## ATP-dependent Clp protease subunit, heat shock protein 78 (HSP78), putative (Tb927.2.3030) in Trypanosoma brucei

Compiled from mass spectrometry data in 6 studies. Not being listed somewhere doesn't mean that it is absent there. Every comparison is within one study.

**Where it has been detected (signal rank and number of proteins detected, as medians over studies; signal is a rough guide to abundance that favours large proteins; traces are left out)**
• bloodstream form: #440 of 3900 (1 study)
• cultured cells: #470 of 3700 (4 studies, 200 to 710)

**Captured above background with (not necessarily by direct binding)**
• TbVPS23 pull-down vs untagged control pull-down, in anti-GFP pull-downs from cryomilled Trypanosoma brucei cells: 4.8-fold (n=2)